# TAB1 PPM-type phosphatase domain-containing protein, Gallus gallus

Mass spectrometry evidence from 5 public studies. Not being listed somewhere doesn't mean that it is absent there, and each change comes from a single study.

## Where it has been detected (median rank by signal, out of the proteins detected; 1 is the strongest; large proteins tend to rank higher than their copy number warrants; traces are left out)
  bursa of Fabricius (Gallus gallus with Reticuloendotheliosis virus): rank 2700 of 5600 (1 study)
  brain: rank 3500 of 6300 (1 study)
  DT40 cells: rank 3700 of 6100 (1 study)
  midbrain: rank 3800 of 5800 (1 study)

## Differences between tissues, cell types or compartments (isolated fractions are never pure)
  Gallus gallus embryo cells; migrasomes (trypsin) vs cell body: 1.4-fold lower (n=2)